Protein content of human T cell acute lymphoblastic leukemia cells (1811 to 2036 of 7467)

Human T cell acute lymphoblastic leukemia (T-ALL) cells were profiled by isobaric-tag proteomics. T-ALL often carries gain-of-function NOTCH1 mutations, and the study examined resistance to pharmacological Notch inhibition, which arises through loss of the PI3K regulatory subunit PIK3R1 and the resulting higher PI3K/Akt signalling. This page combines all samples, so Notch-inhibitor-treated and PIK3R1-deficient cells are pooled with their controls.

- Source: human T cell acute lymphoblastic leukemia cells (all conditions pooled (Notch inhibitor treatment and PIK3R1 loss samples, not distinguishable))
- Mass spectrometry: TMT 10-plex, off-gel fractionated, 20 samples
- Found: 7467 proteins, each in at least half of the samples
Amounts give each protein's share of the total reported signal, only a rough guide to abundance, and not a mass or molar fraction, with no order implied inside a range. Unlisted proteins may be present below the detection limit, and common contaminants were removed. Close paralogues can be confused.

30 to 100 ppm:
- AASDHPPT L-aminoadipate-semialdehyde dehydrogenase-phosphopantetheinyl transferase
- ABCC1 Multidrug resistance-associated protein 1
- ACBD3 Golgi resident protein GCP60
- AGFG1 Arf-GAP domain and FG repeat-containing protein 1
- AGO2 Protein argonaute-2
- AKAP9 A-kinase anchor protein 9
- ANLN Anillin
- AP1G1 AP-1 complex subunit gamma-1
- ARHGAP1 Rho GTPase-activating protein 1
- ARHGEF1 Rho guanine nucleotide exchange factor 1
- ARID4B AT-rich interactive domain-containing protein 4B
- ARMC1 Armadillo repeat-containing protein 1
- ARPC1A Actin-related protein 2/3 complex subunit 1A
- ARRB1 Beta-arrestin-1
- ATP5F1D ATP synthase F(1) complex subunit delta, mitochondrial
- ATP5F1E ATP synthase F(1) complex subunit epsilon, mitochondrial
- BCAT2 Branched-chain-amino-acid aminotransferase, mitochondrial
- BCCIP BRCA2 and CDKN1A-interacting protein
- BIRC5 Baculoviral IAP repeat-containing protein 5
- BRD2 Bromodomain-containing protein 2
- C19orf70 MICOS complex subunit MIC13
- CC2D1A Coiled-coil and C2 domain-containing protein 1A
- CCDC25 Coiled-coil domain-containing protein 25
- CCDC47 PAT complex subunit CCDC47
- CCDC6 Coiled-coil domain-containing protein 6
- CD99 CD99 antigen
- CDCA2 Cell division cycle-associated protein 2
- CHMP5 Charged multivesicular body protein 5
- CKAP2 Cytoskeleton-associated protein 2
- COA7 Cytochrome c oxidase assembly factor 7
- COIL Coilin
- COPS8 COP9 signalosome complex subunit 8
- COQ6 Ubiquinone biosynthesis monooxygenase COQ6, mitochondrial
- COX6B1 Cytochrome c oxidase subunit 6B1
- COX7C Cytochrome c oxidase subunit 7C, mitochondrial
- CPNE3 Copine-3
- CPT1A Carnitine O-palmitoyltransferase 1, liver isoform
- CRKL Crk-like protein
- CSNK2A2 Casein kinase II subunit alpha'
- CUL1 Cullin-1
- CWC15 Spliceosome-associated protein CWC15 homolog
- DBT Lipoamide acyltransferase component of branched-chain alpha-keto acid dehydrogenase complex, mitochondrial
- DCP1A mRNA-decapping enzyme 1A
- DDA1 DET1- and DDB1-associated protein 1
- DDRGK1 DDRGK domain-containing protein 1
- DENR Density-regulated protein
- DHX29 ATP-dependent RNA helicase DHX29
- DIABLO Diablo IAP-binding mitochondrial protein
- DMAP1 DNA methyltransferase 1-associated protein 1
- DNAJC10 DnaJ homolog subfamily C member 10
- DNAJC3 DnaJ homolog subfamily C member 3
- DNMT3B DNA (cytosine-5)-methyltransferase 3B
- DOCK7 Dedicator of cytokinesis protein 7
- DPP9 Dipeptidyl peptidase 9
- DTX3L E3 ubiquitin-protein ligase DTX3L
- E9PSI1 Transmembrane 9 superfamily member
- ECT2 Protein ECT2
- EEFSEC Selenocysteine-specific elongation factor
- EIF4A2 Eukaryotic initiation factor 4A-II
- ELOC Elongin-C
- ELP1 Elongator complex protein 1
- EMC7 Endoplasmic reticulum membrane protein complex subunit 7
- EMG1 Ribosomal RNA small subunit methyltransferase NEP1
- EPS15 Epidermal growth factor receptor substrate 15
- EPS15L1 Epidermal growth factor receptor substrate 15-like 1
- ERCC6L DNA excision repair protein ERCC-6-like
- ERG Transcriptional regulator ERG
- ESF1 ESF1 homolog
- EXOC8 Exocyst complex component 8
- EZH2 Histone-lysine N-methyltransferase EZH2
- FADS2 Acyl-CoA 6-desaturase
- FAM136A Protein FAM136A
- FANCD2 Fanconi anemia group D2 protein
- FDFT1 Squalene synthase
- FIS1 Mitochondrial fission 1 protein
- FKBP15 FK506-binding protein 15
- FKBP2 Peptidyl-prolyl cis-trans isomerase FKBP2
- FOXK1 Forkhead box protein K1
- FTO Alpha-ketoglutarate-dependent dioxygenase FTO
- GABARAP Gamma-aminobutyric acid receptor-associated protein
- GATAD2A Transcriptional repressor p66-alpha
- GCDH Glutaryl-CoA dehydrogenase, mitochondrial
- GMPPB Mannose-1-phosphate guanylyltransferase catalytic subunit beta
- GNAQ Guanine nucleotide-binding protein G(q) subunit alpha
- GNAS Guanine nucleotide-binding protein G(s) subunit alpha isoforms short
- GNS N-acetylglucosamine-6-sulfatase
- GPS2 G protein pathway suppressor 2
- GRB2 Growth factor receptor-bound protein 2
- GTF3C1 General transcription factor 3C polypeptide 1
- HAGH Hydroxyacylglutathione hydrolase, mitochondrial
- HAUS6 HAUS augmin-like complex subunit 6
- HIBADH 3-hydroxyisobutyrate dehydrogenase, mitochondrial
- HMCES Abasic site processing protein HMCES
- HMGCS1 Hydroxymethylglutaryl-CoA synthase, cytoplasmic
- HOOK3 Protein Hook homolog 3
- HSPBP1 Hsp70-binding protein 1
- INTS6 Integrator complex subunit 6
- ISY1 Pre-mRNA-splicing factor ISY1 homolog
- JPT1 Jupiter microtubule associated homolog 1
- JPT2 Jupiter microtubule associated homolog 2
- KIF7 Kinesin-like protein KIF7
- KNTC1 Kinetochore-associated protein 1
- LIMA1 LIM domain and actin-binding protein 1
- LMAN2 Vesicular integral-membrane protein VIP36
- LRRC40 Leucine-rich repeat-containing protein 40
- LSG1 Large subunit GTPase 1 homolog
- LSM12 Protein LSM12
- MAP2K2 Dual specificity mitogen-activated protein kinase kinase 2
- MAP7D1 MAP7 domain-containing protein 1
- MBD2 Methyl-CpG-binding domain protein 2
- MBNL1 Muscleblind-like protein 1
- MED24 Mediator of RNA polymerase II transcription subunit 24
- METTL3 N(6)-adenosine-methyltransferase catalytic subunit METTL3
- MGMT 6-O-methylguanine-DNA methyltransferase
- MLH1 DNA mismatch repair protein Mlh1
- MMTAG2 Multiple myeloma tumor-associated protein 2
- MORF4L1 Mortality factor 4-like protein 1
- MPST 3-mercaptopyruvate sulfurtransferase
- MRPS23 Small ribosomal subunit protein mS23
- MTF2 Metal-response element-binding transcription factor 2
- MTHFD1L Formyltetrahydrofolate synthetase
- MTX2 Metaxin-2
- NAGK N-acetyl-D-glucosamine kinase
- NCAPD3 Condensin-2 complex subunit D3
- NCOA5 Nuclear receptor coactivator 5
- NDUFA5 NADH dehydrogenase [ubiquinone] 1 alpha subcomplex subunit 5
- NDUFA6 Complex I-B14
- NEK7 Serine/threonine-protein kinase Nek7
- NELFE Negative elongation factor E
- NGLY1 Peptide-N(4)-(N-acetyl-beta-glucosaminyl)asparagine amidase
- NOP16 Nucleolar protein 16
- NPLOC4 Nuclear protein localization protein 4 homolog
- NSD3 Histone-lysine N-methyltransferase NSD3
- NUB1 NEDD8 ultimate buster 1
- NUP188 Nucleoporin NUP188
- OSBPL9 Oxysterol-binding protein-related protein 9
- OTUD6B Ubiquitinyl hydrolase 1
- OXA1L Mitochondrial inner membrane protein OXA1L
- PEF1 Peflin
- PELP1 Proline-, glutamic acid- and leucine-rich protein 1
- PGM2L1 Glucose 1,6-bisphosphate synthase
- PIR Pirin
- PLIN2 Perilipin-2
- PLRG1 Pleiotropic regulator 1
- PM20D2 Xaa-Arg dipeptidase
- PMM2 Phosphomannomutase
- POLD3 DNA polymerase delta subunit 3
- POLDIP2 Polymerase delta-interacting protein 2
- POLE3 DNA polymerase epsilon subunit 3
- POLR2E DNA-directed RNA polymerases I, II, and III subunit RPABC1
- PPP1CC Serine/threonine-protein phosphatase PP1-gamma catalytic subunit
- PPP2R1B Serine/threonine-protein phosphatase 2A 65 kDa regulatory subunit A beta isoform
- PPP4R3A Serine/threonine-protein phosphatase 4 regulatory subunit 3A
- PRKCA Protein kinase C alpha type
- PURA Transcriptional activator protein Pur-alpha
- RAB3D Ras-related protein Rab-3D
- RAB8B Ras-related protein Rab-8B
- RAD18 E3 ubiquitin-protein ligase RAD18
- RAD23B UV excision repair protein RAD23 homolog B
- RAP2B Ras-related protein Rap-2b
- REXO4 RNA exonuclease 4
- RFC3 Replication factor C subunit 3
- RGS10 Regulator of G-protein signaling 10
- RPL36 Large ribosomal subunit protein eL36
- RPS26 Small ribosomal subunit protein eS26
- RTN4 Reticulon-4
- RUFY3 Protein RUFY3
- S100A11 Protein S100-A11
- SAMM50 Sorting and assembly machinery component 50 homolog
- SCFD1 Sec1 family domain-containing protein 1
- SCYL2 SCY1-like protein 2
- SEC13 Protein SEC13 homolog
- SEH1L Nucleoporin SEH1
- SH3KBP1 SH3 domain-containing kinase-binding protein 1
- SMC6 Structural maintenance of chromosomes protein 6
- SNAPC1 snRNA-activating protein complex subunit 1
- SNRPG Small nuclear ribonucleoprotein G
- SNX3 Sorting nexin-3
- SPAG5 Sperm-associated antigen 5
- SPART Spartin
- SRSF9 Serine/arginine-rich splicing factor 9
- STX5 Syntaxin-5
- SUGP1 SURP and G-patch domain-containing protein 1
- SUN2 SUN domain-containing protein 2
- SUPV3L1 ATP-dependent RNA helicase SUPV3L1, mitochondrial
- SURF6 Surfeit locus protein 6
- SWAP70 Switch-associated protein 70
- SYNE2 Nesprin-2
- TBL2 Transducin beta-like protein 2
- TERF2IP Telomeric repeat-binding factor 2-interacting protein 1
- TEX10 Testis-expressed protein 10
- THOC1 THO complex subunit 1
- TRAF3IP3 TRAF3-interacting JNK-activating modulator
- TSG101 Tumor susceptibility gene 101 protein
- TUBG1 Tubulin gamma-1 chain
- TXLNG Gamma-taxilin
- TXN2 Thioredoxin, mitochondrial
- TYMS Thymidylate synthase
- UAP1 UDP-N-acetylhexosamine pyrophosphorylase
- UBA3 NEDD8-activating enzyme E1 catalytic subunit
- UBA5 Ubiquitin-like modifier-activating enzyme 5
- UBE2G1 Ubiquitin-conjugating enzyme E2 G1
- UBE2L6 Ubiquitin/ISG15-conjugating enzyme E2 L6
- UBE2V2 Ubiquitin-conjugating enzyme E2 variant 2
- UBXN4 UBX domain-containing protein 4
- UPF2 Regulator of nonsense transcripts 2
- UPF3B Regulator of nonsense transcripts 3B
- UROD Uroporphyrinogen decarboxylase
- USP9X Ubiquitin carboxyl-terminal hydrolase 9X
- UTP18 U3 small nucleolar RNA-associated protein 18 homolog
- VIRMA Protein virilizer homolog
- WARS1 Tryptophan--tRNA ligase, cytoplasmic
- WASF2 Actin-binding protein WASF2
- WASHC2C WASH complex subunit 2C
- WDR3 WD repeat-containing protein 3
- WDR33 pre-mRNA 3' end processing protein WDR33
- WDR44 WD repeat-containing protein 44
- WDR70 WD repeat-containing protein 70
- WDR75 WD repeat-containing protein 75
- XPOT Exportin-T
- XRN1 5'-3' exoribonuclease 1
- ZCCHC8 Zinc finger CCHC domain-containing protein 8
- ZMYM4 Zinc finger MYM-type protein 4
- ZNF737 Zinc finger protein 737
- ZRSR2P1 U2 small nuclear ribonucleoprotein auxiliary factor 35 kDa subunit-related protein 1
- ZW10 Centromere/kinetochore protein zw10 homolog